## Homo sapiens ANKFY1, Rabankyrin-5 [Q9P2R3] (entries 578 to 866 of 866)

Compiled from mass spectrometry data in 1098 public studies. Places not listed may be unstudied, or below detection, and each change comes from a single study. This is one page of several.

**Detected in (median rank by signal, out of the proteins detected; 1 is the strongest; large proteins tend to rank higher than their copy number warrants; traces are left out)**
* LP-1 cells — #3400 of 8100 (1 study)
* CCRF-CEM cells — #2300 of 3600 (1 study)
* right atrium — #2700 of 5200 (2 studies, 2500 to 3000)
* IMR-90 cells — #3300 of 7500 (1 study)
* Flp-In T-REx 293 cells — #3400 of 8300 (1 study)
* femoral artery — #2300 of 3600 (1 study)
* PL-21 cells — #2900 of 5700 (1 study)
* RS4;11 cells — #2900 of 5800 (1 study)
* NB4 cells — #2700 of 4900 (2 studies, 1900 to 3400)
* mitral valve — #2100 of 3000 (1 study)
* iPSC-derived midbrain progenitor cells — #3100 of 6700 (1 study)
* KM12SM cells — #3100 of 6700 (1 study)
* SCC61 cells — #2200 of 3300 (1 study)
* right atrial appendage — #2400 of 3900 (1 study)
* HepG2 cells — #3100 of 6400 (18 studies, middle half 2500 to 3400)
* middle temporal gyrus — #2200 of 3200 (1 study)
* 3D bone model — #2200 of 3300 (1 study)
* P12-ICHIKAWA cells — #2200 of 3300 (1 study)
* OPM-2 cells — #3500 of 8100 (1 study)
* SW1463 cells — #3600 of 8600 (1 study)
* Caco-2 cells — #2800 of 5200 (5 studies, 2600 to 3900)
* Calu-3 cells — #3300 of 7400 (2 studies, 3100 to 3500)
* urothelial tumoroids — #2400 of 3800 (1 study)
* sensorimotor cortex — #2200 of 3200 (1 study)
* MM6 cells — #3000 of 5900 (1 study)
* SK-N-BE(2) cells (Homo sapiens with Human alphaherpesvirus 3) — #2900 of 5600 (1 study)
* PEER cells — #2300 of 3400 (1 study)
* OKF6/TERT1 cells — #2500 of 4100 (1 study)
* iPSC-derived cardioids — #2700 of 4600 (1 study)
* CD8+ CAR-T cells — #3100 of 6400 (1 study)
* HSB-2 cells — #2300 of 3300 (1 study)
* jejunal enterocytes — #3100 of 6200 (1 study)
* left atrium — #2900 of 5300 (1 study)
* LOUCY cells — #2400 of 3600 (1 study)
* patient-derived glioblastoma cells — #2500 of 4100 (1 study)
* trophectoderm-like cells — #3700 of 8600 (1 study)
* hepatic progenitor cells — #2300 of 3400 (1 study)
* AMO-1 cells — #2900 of 5300 (1 study)
* HEL92.1.7 cells — #3000 of 5800 (1 study)
* NCI-H660 cells — #3900 of 9500 (1 study)
* Caco-2 cells (Homo sapiens with Severe acute respiratory syndrome coronavirus 2) — #2900 of 5200 (3 studies, 2500 to 2900)
* CD34+ bone marrow cells — #2600 of 4100 (1 study)
* pheochromocytoma cells — #2400 of 3600 (1 study)
* transplanted colon organoids — #3300 of 6700 (1 study)
* OV231 cells — #3400 of 7200 (1 study)
* intestinal organoid monolayers (Homo sapiens with microbial community) — #3200 of 6300 (1 study)
* LS174T cells — #2800 of 4700 (2 studies, 2100 to 3500)
* activated CD4+ T cells — #2400 of 3400 (1 study)
* KM12 cells — #3000 of 5500 (2 studies, 1800 to 4200)
* lymphoma cell lines — #3900 of 9100 (1 study)
* NCI-H2030 cells — #3100 of 5600 (2 studies, 2500 to 3600)
* PLB-985 cells — #3100 of 5900 (1 study)
* IGROV1 cells — #2900 of 5200 (1 study)
* OE33 cells — #2800 of 4600 (2 studies, 2400 to 3100)
* ES-2 cells — #2900 of 4800 (1 study)
* leukemic stem/progenitor cells — #3600 of 7800 (1 study)
* NT2-D1 cells — #2900 of 4800 (1 study)
* SK-MEL-2 cells — #3400 of 6600 (1 study)
* urothelial tumor cells — #2500 of 3700 (1 study)
* LPS141 cells — #3400 of 6600 (1 study)
* K562 cells — #3300 of 6200 (19 studies, middle half 2400 to 3500)
* heart — #2700 of 4200 (1 study)
* CuFi-5 cells — #2600 of 3700 (1 study)
* SK-N-BE(2) cells — #3500 of 6600 (2 studies, 2900 to 4000)
* AGS cells — #3100 of 5300 (3 studies, 3000 to 3600)
* coronary artery endothelial cells — #3000 of 4700 (3 studies, 1400 to 3000)
* OVSAHO cells — #3000 of 5000 (1 study)
* SKM-1 cells — #3300 of 6000 (1 study)
* prostate cancer cells — #4000 of 8400 (2 studies, 3000 to 4900)
* hESC-derived organoids — #3700 of 7200 (1 study)
* RCC4 cells — #3500 of 6300 (1 study)
* KG-1a cells — #3400 of 6000 (1 study)
* soleus muscle — #3400 of 5800 (1 study)
* tonsil — #3100 of 5000 (1 study)
* naive pluripotent stem cells — #2900 of 4300 (1 study)
* UT-7 cells — #3400 of 5900 (1 study)
* germinal vesicle oocytes — #3500 of 6000 (1 study)
* SD-1 cells — #3400 of 5700 (1 study)
* mobilized peripheral blood CD34+ cells — #4200 of 8300 (1 study)
* HepAD38 cells — #3000 of 4400 (1 study)
* 143B cells — #3100 of 4500 (1 study)
* CD4+ CAR-T cells — #3300 of 5100 (1 study)
* NIH:OVCAR-3 cells — #3200 of 4900 (1 study)
* 2-cell embryo — #3600 of 6100 (1 study)
* HEL cells — #3400 of 5500 (1 study)
* CaOV3 cells — #3300 of 5000 (1 study)
* bile duct — #3200 of 4600 (1 study)
* BE(2)-C cells — #4000 of 7400 (1 study)
* HPAF-II cells — #3300 of 4900 (1 study)
* RPMI-8226 cells — #3800 of 6200 (2 studies, 3400 to 4200)
* ME-1 cells — #3700 of 5800 (1 study)
* PEO1 cells — #3900 of 6300 (1 study)
* interventricular septum — #3600 of 5400 (1 study)
* KG-1 cells — #3800 of 6000 (1 study)
* Merkel cell carcinoma xenograft tumor (Homo sapiens with Mus musculus) — #5100 of 11000 (1 study)
* RC-K8 cells — #4400 of 7800 (1 study)
* A375R cells — #3800 of 5600 (1 study)
* colon cancer cells — #4000 of 6100 (1 study)
* EBC-1 cells — #4500 of 7100 (1 study)
* mammary xenograft tumor (Homo sapiens with Mus musculus) — #4900 of 8100 (1 study)

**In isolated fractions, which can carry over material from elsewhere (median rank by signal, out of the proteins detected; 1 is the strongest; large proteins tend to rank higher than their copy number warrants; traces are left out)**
* IGR37 cells, insoluble secretome fraction — #28 of 420 (1 study)
* spinal cord, synaptoneurosomes — #320 of 5500 (1 study)
* angular gyrus, sarkosyl-insoluble fraction — #390 of 7500 (1 study)
* metastatic melanoma tissue, extracellular vesicles — #520 of 6000 (1 study)
* cerebral cortex, sarkosyl-insoluble fraction — #290 of 1800 (1 study)
* blood serum, depleted of abundant proteins — #240 of 1200 (1 study)
* HEK293F cells, cytoplasm — #540 of 5700 (1 study)
* breast adipose tissue, extracellular vesicles — #340 of 2300 (1 study)
* cerebral cortex, insoluble fraction — #280 of 1200 (1 study)
* fibroblasts, cytosol (Homo sapiens with Murine respirovirus) — #620 of 5900 (1 study)
* fibroblasts, cytosol — #670 of 6100 (1 study)
* HEK293F cells, nucleus — #680 of 5100 (1 study)
* cerebral cortex, synaptoneurosomes — #750 of 5400 (1 study)
* naive pluripotent stem cells, chromatin — #770 of 5600 (1 study)
* iPSC-derived cortical neurons, insoluble fraction — #600 of 3200 (1 study)
* frontal cortex, sarkosyl-insoluble fraction — #500 of 2100 (1 study)
* fibroblasts, organelles (Homo sapiens with Murine respirovirus) — #890 of 6700 (1 study)
* angular gyrus, Sarkosyl-soluble fraction — #740 of 4000 (1 study)
* cerebral cortex, microvessels — #940 of 6100 (1 study)
* trophectoderm stem cells, nanovesicles — #600 of 2100 (1 study)
* brain white matter, myelin — #910 of 4600 (1 study)
* fibroblasts, organelles — #1100 of 6700 (1 study)
* virions (Human betaherpesvirus 5 with Homo sapiens) — #790 of 2800 (1 study)
* ASC52telo cells, extracellular vesicles — #980 of 3700 (1 study)
* iPSC-derived astrocytes, extracellular vesicles — #1000 of 3600 (1 study)
* HEK293 cells, cytosol — #1000 of 3500 (1 study)
* A549 cells, late endosomes (Homo sapiens with Influenza A virus) — #1500 of 7200 (1 study)
* HEK293T cells, extracellular vesicles — #1100 of 4200 (1 study)
* Huh7 cells, cytoplasm — #1300 of 5700 (1 study)
* iPSC-derived astrocytes, extracellular vesicles (Homo sapiens with JC polyomavirus) — #1100 of 3600 (1 study)
* IMR-90 cells, insoluble fraction — #1500 of 7300 (1 study)
* Jurkat cells, extracellular vesicles — #1300 of 4600 (1 study)
* LAPC-4 cells, extracellular vesicles — #1400 of 5600 (1 study)
* engineered vascular tissue, ECM-enriched extract (guanidine) — #1800 of 7800 (1 study)
* A549 cells, early endosomes (Homo sapiens with Influenza A virus) — #2000 of 7400 (1 study)
* fibroblasts, nucleus (Homo sapiens with Murine respirovirus) — #2000 of 6600 (1 study)
* fibroblasts, nucleus — #2000 of 6600 (1 study)
* engineered vascular tissue, soluble extract — #2300 of 8100 (1 study)

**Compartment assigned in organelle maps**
* cytosol — U2OS cells, iNeurons, A549 cells
* cytoplasm — MRC-5 cells, fibroblasts
* cytosol, including cytoskeleton — HCC827 cells, U251 cells

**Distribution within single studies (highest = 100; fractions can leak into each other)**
* foreskin fibroblasts 100, embryoid bodies 57, induced pluripotent stem cells 48
* ACHN cells 100, A-498 cells 87, ECRF24 cells 30, Caki-1 cells 21
* OCI-AML3 cells 100, OCI-AML5 cells 81, THP-1 cells 71, MV4-11 cells 68, down to KG-1 cells 19
* SK-MEL-3 cells 100, SK-MEL-1 cells 55, A375 cells 53, RPMI-7951 cells 52, down to SH-4 cells 47
* foreskin fibroblasts 100, 2102Ep cells 44
* fractions of trophectoderm stem cells: nanovesicles 100, extracellular vesicles 63, whole 42
* HEK293T cells 100, RPE1 cells 88, HCT116 cells 68, U2OS cells 46
* PH5CH hepatocytes 100, SNU-387 cells 72, Hep3B cells 65, HuH-1 cells 64, down to SNU-182 cells 26
* BLM cells 100, NCI-H1975 cells 97, MCF7 cells 66, SK-MEL-2 cells 56, down to K562 cells 40
* MIA PaCa-2 cells 100, PANC-1 cells 79, SW1990 cells 73, HPAC cells 73, down to AsPC-1 cells 56
* PH5CM-LTb1 cells 100, PH5CH-LTm cells 100, PH5CH cells 86, SNU-387 cells 62, down to SNU-182 cells 22
* KURAMOCHI cells 100, A2780 cells 48, ES-2 cells 37, IGROV1 cells 37, down to JHOC-5 cells 21
* fractions of neural stem cells: cytosol 100, whole 89, nucleus 26
* fractions of HEK293T cells: whole 100, microsomes 82, REEP5-positive ER membrane vesicles 56
* fractions of MDA-MB-231 cells: small extracellular vesicles 100, large extracellular vesicles 49, motile vesicles 44, blebbisomes 43

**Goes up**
* human A549 lung epithelial cells carrying an ISG15-promoter Renilla reporter (AIR cells) | IFN-beta deltaS13 10x vs mock | 1.7× (n=3)
* large extracellular vesicles isolated from blood plasma of healthy adults | 7 days storage vs immediate processing, citrate tube | quantified only in Citrate 7 d (n=3)
* human BT-549 breast cancer cells vs human MCF-10A breast epithelial cells | BT-549 triple-negative breast cancer cells vs non-tumorigenic MCF-10A cells | 1.9× (n=9)
* human Calu-3 cells | SARS-CoV-2 infection (24 h) vs mock | 1.5× (n=3)
* 10-week cortical organoids differentiated from human induced pluripotent stem cells vs human induced pluripotent stem cells (UCLiOO017-A-1 line) | cortical organoids (IDMA medium) vs undifferentiated iPSCs | 1.7× (n=3)
* 10-week cortical organoids differentiated from human induced pluripotent stem cells vs human induced pluripotent stem cells (UCLiOO017-A-1 line) | cortical organoids (BrainPhys medium) vs undifferentiated iPSCs | 2.9× (n=3)
* human neural stem cells differentiated in culture for 14 days vs human neural stem cells in culture | 14 days of differentiation (PBS) vs undifferentiated | 1.6× (n=3)
* human neocortex-derived neuroepithelial stem cell cultures | 30 days of differentiation vs undifferentiated stem cells | 2.3× (n=3)
* human neocortex-derived neuroepithelial stem cell cultures | 60 days of differentiation vs undifferentiated stem cells | 3.1× (n=3)
* human neocortex-derived neuroepithelial stem cell cultures | 90 days of differentiation vs undifferentiated stem cells | 3.8× (n=3)
* human neocortex-derived neuroepithelial stem cell cultures | 120 days of differentiation vs undifferentiated stem cells | 2.3× (n=2)
* human HaCaT keratinocyte cell pellets | IL-1β vs vehicle control | 1.6× (n=5)
* human HAP1 cells | USP18 knockout vs wild type, both treated with IFN | 1.6× (n=3)
* human HAP1 cells | IFNα2a vs untreated, in USP18 knockout | 2× (n=3)
* extracellular vesicles from human HEK-293T cells | TSPAN3 overexpression vs CD63 overexpression | 3.9× (n=3)
* human HEK293T cells | MG132 vs DMSO in cysteine-free medium | 1.6× (n=4)
* human hematopoietic stem cells cultured ex vivo | day 11 vs day 7 of culture | 4× (n=4)
* human induced pluripotent stem cells undergoing hepatogenic differentiation | day 12 of HC3X differentiation vs day 0 undifferentiated | 1.9× (n=4)
* human induced pluripotent stem cells undergoing hepatogenic differentiation | day 20 of HC3X differentiation vs day 0 undifferentiated | 1.8× (n=4)
* proliferative early-passage human IMR90 lung fibroblasts | Inflachromene (5 days) vs untreated | 1.5× (n=3)
* human hiPSC-derived Ngn2-induced neurons vs human hiPSCs | Ngn2-induced neurons (18 days) vs hiPSCs | 4.5× (n=2)
* H9 human embryonic stem cells differentiating into induced neurons by NGN2 induction | day 8 vs day 0 of neuronal differentiation | 1.5× (n=2)
* H9 human embryonic stem cells differentiating into induced neurons by NGN2 induction | day 10 vs day 0 of neuronal differentiation | 1.5× (n=2)
* H9 human embryonic stem cells differentiating into induced neurons by NGN2 induction | day 12 vs day 0 of neuronal differentiation | 1.5× (n=2)
* human iPSC-derived NGN2-induced glial-free excitatory neurons (igNeurons) differentiated from iPSCs | day 40 neurons vs undifferentiated iPSCs | 2.4× (n=3)
* human iPSC-derived cells carrying doxycycline-inducible NGN2, cultured feeder-free | day 7 of neuronal induction vs undifferentiated iPSCs | 2.3× (n=3)
* human iPSC-derived cells carrying doxycycline-inducible NGN2, cultured feeder-free | day 14 of neuronal induction vs undifferentiated iPSCs | 2.7× (n=3)
* human iPSC-derived endothelial cells vs human induced pluripotent stem cells | iPSC-derived endothelial cells (day 21) vs undifferentiated iPSCs | 2.2× (n=3)
* human induced pluripotent stem cells differentiated into keratinocytes in culture | day 17 of differentiation vs day 0 | 2.1× (n=5)
* human KOLF2.1J iPSCs differentiated into neurons in culture | day 7 of neuronal differentiation vs undifferentiated iPSCs | 1.9× (n=5)
* human KOLF2.1J iPSCs differentiated into neurons in culture | day 10 of neuronal differentiation vs undifferentiated iPSCs | 2.3× (n=5)
* human KOLF2.1J iPSCs differentiated into neurons in culture | day 14 of neuronal differentiation vs undifferentiated iPSCs | 2.6× (n=5)
* human KOLF2.1J iPSCs differentiated into neurons in culture | day 21 of neuronal differentiation vs undifferentiated iPSCs | 2.7× (n=5)
* human KOLF2.1J iPSCs differentiated into neurons in culture | day 28 of neuronal differentiation vs undifferentiated iPSCs | 2.8× (n=5)
* human NGN3-inducible iPSC-derived neurons (NGN3m line) differentiated in culture | day 5 vs day 3 of doxycycline-induced NGN3 differentiation | 1.5× (n=3)
* lysosomes isolated by Lyso-IP from human K562 CRISPRi cells (total lysosomal extract) | MYLIP knockdown vs non-targeting control | 1.3× (n=3)
* culture medium of human kidney PDGFRβ+ mesenchymal cells | TGF-β1 (48 h) vs untreated | 1.4× (n=3)
* human LNCaP cells grown in charcoal-stripped serum medium | 10 nM R1881 vs ethanol vehicle | 1.7× (n=3)
* human LUHMES cells differentiated towards neurons in culture | day 15 of differentiation vs day 0, wild type | 3.3× (n=3)
* human MDA-MB-231 breast cancer cells | palbociclib (7 days) vs DMSO, in serum-containing medium | 1.4× (n=2)
* human MDA-MB-231 breast cancer cells | palbociclib (7 days) vs DMSO, serum-free medium for the last 24 h | 1.3× (n=3)
* pancreatic cells differentiated in vitro from human embryonic stem cell line HUES8 | day 59 duct-like organoids vs day 13 pancreatic progenitors | 1.4× (n=3)
* human PaTu-8902 pancreatic cancer cells | 500 nM brequinar (7 days) vs DMSO | 1.4× (n=3)
* human RD embryonal rhabdomyosarcoma cells | STAU1 knockdown vs control | 2.2× (n=3)
* human ReNcell neural stem cells differentiated into neurons | day 8 vs day 0 of neuronal induction, 2D culture | 1.9× (n=2)
* human ReNcell neural stem cells differentiated into neurons | day 18 vs day 0 of neuronal induction, 2D culture | 2.2× (n=2)
* human ReNcell neural stem cells differentiated into neurons | day 3 vs day 0 of neuronal induction, 3D culture | 1.5× (n=2)
* human ReNcell neural stem cells differentiated into neurons | day 8 vs day 0 of neuronal induction, 3D culture | 1.9× (n=2)
* human ReNcell neural stem cells differentiated into neurons | day 18 vs day 0 of neuronal induction, 3D culture | 1.9× (n=2)
* human SUM159 breast cancer cells | MZ1-resistant vs parental | 2.3× (n=4)
* culture supernatant of human THP-1 cells | TNF plus cycloheximide (4 h) vs before treatment | 2.7× (n=4)
* human naive pluripotent stem cells differentiated in 2D culture toward trophectoderm | 2% DMSO vs N2B27 medium without DMSO | 1.7×
* human WI-38 fibroblast cells | aging vs control | 1.3×

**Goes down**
* primary B cells isolated from human peripheral blood and cultured | EBV infection (4 days) vs uninfected | 2.4× (n=3)
* primary B cells isolated from human peripheral blood and cultured | EBV infection (7 days) vs uninfected | 2.3× (n=3)
* primary B cells isolated from human peripheral blood and cultured | EBV infection (14 days) vs uninfected | 2.2× (n=3)
* primary B cells isolated from human peripheral blood and cultured | EBV infection (28 days) vs uninfected | 2.4× (n=3)
* brain tissue from human donors | c9+FTLD-TDP vs healthy control | 2.5× (n=10)
* human Daoy medulloblastoma cells | LIN28B siRNA vs non-targeting control siRNA | 1.5× (n=3)
* microdissected parenchymal regions of pancreas from pancreatic ductal adenocarcinoma patients | neoplastic parenchyma vs histologically healthy acinar parenchyma | 1.8× (n=9)
* laser-microdissected epithelial cells from human fallopian tube lesions and high-grade serous carcinoma | STIL vs FOXJ1-negative epithelium | 1.6× (n=8)
* human HEK293T cells | NDUFB10 knockout vs wild type | 1.7× (n=3)
* hepatic progenitor cells (day 9 of differentiation) derived from human embryonic stem cells | HNF4A SUMO consensus motif mutant (K365R, D367A) vs wild type, at day 9 | 1.8× (n=4)
* human HT-1080 fibrosarcoma cells | RSL3 vs vehicle (DMSO) | 1.4× (n=3)
* human Huh7 hepatoma cells | MERS-CoV infection (24 h) vs mock | 1.3× (n=3)
* human IMR-32 neuroblastoma cells stably transduced with shRNA lentivirus | PHLDA1 silencing vs control shRNA | 1.8× (n=5)
* human induced pluripotent stem cells 201B7 vs human dermal fibroblasts HDF1388 in culture | iPSC 201B7 vs parental dermal fibroblasts | 2× (n=3)
* human Ff-I01 iPSCs differentiated into hepatocyte-like cells in 2D culture | day 7 of differentiation vs day 0 iPSCs | 2× (n=3)
* human K562 chronic myeloid leukemia cells and their imatinib-resistant derivative ImR | imatinib-resistant ImR vs parental K562, both drug-free | 1.3× (n=4)
* liver tissue from patients with hepatocellular carcinoma | hepatocellular carcinoma tumor vs adjacent non-tumor tissue | 1.8× (n=124)
* liver tissue of hepatocellular carcinoma patients | hepatocellular carcinoma tumor vs matched adjacent non-tumor tissue | 1.8× (n=8)
* soluble nuclear fraction of human MB135 myoblasts with inducible PABPN1 Ala16 | doxycycline-induced expanded PABPN1 (Ala16) vs vehicle | 1.5× (n=3)
* human MCF7 breast cancer cells | long-term estrogen-deprived (LTED) vs parental, both serum-starved and unstimulated | 1.7× (n=3)
* human MCF7 breast cancer cells | long-term estrogen-deprived (LTED) cells in their own estrogen-free medium vs parental cells in normal medium | 1.7× (n=3)
* human MCF7 breast cancer cells | long-term estrogen deprivation vs parental regular medium | 1.7× (n=3)
* human MDA-MB-231 breast cancer cells vs human MCF-10A breast epithelial cells | MDA-MB-231 triple-negative breast cancer cells vs non-tumorigenic MCF-10A cells | 1.5× (n=9)
* WHO grade I meningioma tumour tissue from patients | formalin-fixed paraffin-embedded vs fresh frozen preservation | 1.6× (n=8)
* human PANC-1 pancreatic carcinoma cells | vvDD-IL2 vaccinia virus infection vs mock | 1.4× (n=4)
* human SH-SY5Y neuroblastoma cells | retinoic acid then retinoic acid plus TPA in 10% FBS for 6 days vs undifferentiated | 1.5× (n=3)
* human SW620 colorectal cancer cells | oxaliplatin vs untreated, both with OGT knockdown | quantified only in siOGT (n=3)
* in vitro stimulated primary human T cells | chronic vs acute stimulation at day 8 | 3.4× (n=3)
* extracellular vesicles from human U266 multiple myeloma cells vs extracellular vesicles from human MM.1s multiple myeloma cells | U266 EVs vs MM.1s EVs | 4.1× (n=3)
* human U-2 OS osteosarcoma cells | CPSF6 knockdown vs non-silencing control, both at 37 °C | 2.3× (n=4)
* human U-2 OS osteosarcoma cells | CPSF6 knockdown vs non-silencing control, both at 32 °C | quantified only in control 32 °C (n=4)
* human U-2 OS osteosarcoma cells | CPSF6 knockdown vs non-silencing control, both at 39 °C | 1.6× (n=4)
* human U-2 OS osteosarcoma cells | 32 °C vs 37 °C in non-silencing control cells | 1.7× (n=4)
* chromatin fraction of human U2OS cells | H2O2 (60 min) vs untreated | 2.3× (n=4)

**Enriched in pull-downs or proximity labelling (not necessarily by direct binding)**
* BioID streptavidin pull-downs of BirA*-GR from human Flp-In T-REx 293 cells vs streptavidin pull-downs of BirA* control from human Flp-In T-REx 293 cells | BirA*-GR pull-down vs BirA* alone, both vehicle-treated | 4.2× (n=2)
* anti-V5 pull-downs from native lysates of human HEK293 cells transfected with EGFP or FIH-V5 | FIH-V5 pull-down vs EGFP control, native lysis | quantified only in FIH-V5 bait (n=4)
* anti-HA pull-downs from human HEK293 cells | wild-type HA-N-MYC pull-down vs control pull-down | 4.1× (n=2)
* anti-HA pull-downs from human HEK293 cells | P44L HA-N-MYC pull-down vs control pull-down | 5.3× (n=2)
* anti-FLAG pull-downs from human HEK293 cells stably expressing FLAG-HA-tagged proteins | KAT6A WH1 KQ-AA mutant pull-down vs GFP alone | quantified only in KAT6A WH1 mutant (n=3)
* streptavidin pull-downs of APEX2-biotinylated proteins from human HEK293 Flp-In cells | DOR-APEX2 pull-down vs cytoplasmic GFP-APEX2 pull-down, both with non-targeting siRNA | 2.1× (n=3)
* Strep affinity pull-downs from human HEK293T cells | TwinStrep-AMPK alpha1 pull-down vs vector control pull-down | 4.2× (n=3)
* streptavidin pull-downs from human HEK293T cells transiently expressing BirA* fusion proteins | BirA*-LSD1 pull-down vs BirA*-NLS | 2.3× (n=3)
* streptavidin pull-downs from human HEK293T cells transiently expressing BirA* fusion proteins | HDAC1-BirA* pull-down vs BirA*-NLS | 2.6× (n=3)
* streptavidin pull-downs of APEX2-biotinylated proteins from human HEK293T cells | endosome APEX2 (2xFYVE) vs cytosolic APEX2 (NES) | 2.5× (n=3)
* anti-p53 (DO1) RIME pull-downs from nuclei of human HepG2 cells | p53 pull-down vs IgG control, in starvation medium | 41× (n=3)
* anti-FLAG pull-downs from nuclear extract of human induced pluripotent stem cells | MBD3-3xFLAG pull-down vs untagged control pull-down | quantified only in MBD3-FLAG (n=3)
* RNA-binding protein pull-downs from human Jurkat T cells co-incubated with EVs from RBE cells | EV RNA-tagged pull-down vs control, 3 h co-incubation | 4.1× (n=3)
* RNA-binding protein pull-downs from human Jurkat T cells co-incubated with EVs from RBE cells | EV RNA-tagged pull-down vs control, 5 h co-incubation | 4.4× (n=3)
* anti-MFN2 immunoprecipitations from human MShef11 embryonic stem cells vs anti-IgG control immunoprecipitations from human MShef11 embryonic stem cells | MFN2 pull-down vs IgG control pull-down, in wild-type cells | quantified only in WT MFN2 IP (n=3)
* anti-GFP nanobody pull-downs from nuclear extracts of human U2OS cells | YFP-PML pull-down vs wild-type control pull-down, both untreated | 2.6× (n=4)
* anti-GFP nanobody pull-downs from nuclear extracts of human U2OS cells | YFP-PML pull-down vs wild-type control pull-down, both treated with 1 uM arsenic for 2 h | 2.9× (n=4)

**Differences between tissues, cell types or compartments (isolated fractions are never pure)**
* Homo sapiens A549 cells | late vs early endosomes, infected without amphotericin B | 1.5× higher (n=3)
* Homo sapiens CD4+ T cells | nucleus vs cytosol, resting cells | 3.5× lower (n=3)
* Homo sapiens CD4+ T cells | membrane/organelle fraction vs cytosol, resting cells | 2.1× lower (n=3)
* cortical brain tissue of healthy adult humans | isolated cerebral vessels vs bulk cortical tissue | 3.2× lower (n=4)
* Homo sapiens | embryonic stem cells vs foreskin fibroblasts | quantified only in Fibroblasts (n=3)
* Homo sapiens | fibroblasts vs iPSCs | 2× higher (n=3)
* Homo sapiens | foreskin fibroblasts vs H9 embryonic stem cells | 1.5× higher (n=3)
* Homo sapiens | foreskin fibroblasts vs HS980 embryonic stem cells | 1.6× higher (n=3)
* Homo sapiens | HepG2 cells vs PH5CH hepatocytes | 1.8× lower (n=3)
* Homo sapiens | HLE cells vs PH5CH hepatocytes | 2.2× lower (n=3)
* Homo sapiens | HUVECs vs iPSCs | 2.3× higher (n=3)
* Homo sapiens iPSC-derived cortical neurons | neurites vs somata, wild-type ZNF804A | 2× higher (n=5)
* Homo sapiens | KURAMOCHI vs OVSAHO cells | 2.9× higher (n=6)
* Homo sapiens | KURAMOCHI vs NIHOVCAR3 cells | 3.3× higher (n=6)
* Homo sapiens | KURAMOCHI vs CAOV3 cells | 3.3× higher (n=6)
* extracellular vesicles from human MDA-MB-231 breast cancer cells | MoVes vs small EVs | 2.1× lower (n=3)
* human neural stem cells | nucleus vs whole cell input | 3.2× lower (n=4)
* human neural stem cells | nucleus vs cytosol | 3.4× lower (n=4)
* Homo sapiens | stroma vs tumor epithelium | 1.6× higher (n=15)
* Homo sapiens | fibroblast-like synoviocytes vs mesenchymal stromal cells | 1.7× higher (n=5)
* Homo sapiens trophectoderm stem cells | extracellular vesicles vs whole cell lysate | 1.5× higher (n=6)
* Homo sapiens | whole adipose tissue vs stromal vascular fraction | 1.5× lower (n=7)
* laser-microdissected formalin-fixed post-mortem human brain tissue | white matter vs cortex in control brain | 2× higher (n=3)

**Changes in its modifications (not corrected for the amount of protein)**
* K1136 acetylation (Q9P2R3): human HAP1 cells | HDAC3 knockout with catalytically inactive HDAC3 vs wild type | 1.4× lower (n=3)
* K26 acetylation (Q9P2R3): human HAP1 cells | HDAC3 knockout with catalytically inactive HDAC3 vs wild type | 1.6× lower (n=3)
* K851 GlyGly(K) remnant of ubiquitin and ISG15 conjugation (Q9P2R3): lipid droplets isolated from oleic acid-treated, Mycobacterium tuberculosis-infected human THP-1 macrophages | ISG15 knockdown vs control | 2.1× higher (n=3)
* S861 phosphorylation (Q9P2R3): human 59M ovarian cancer cells | CT45 siRNA vs control siRNA, untreated | 2.8× lower (n=4)
* S861 phosphorylation (Q9P2R3): human MCF7 breast cancer cells | tamoxifen-resistant (TAMR) vs parental, both serum-starved and unstimulated | 3.8× higher (n=3)
* S861 phosphorylation (Q9P2R3): primary human monocyte-derived macrophages differentiated in vitro from blood CD14+ monocytes | M2a (M-CSF, then IL-4 and IL-13) vs M1 (GM-CSF, then LPS and IFN-γ) | 9.1× higher (n=4)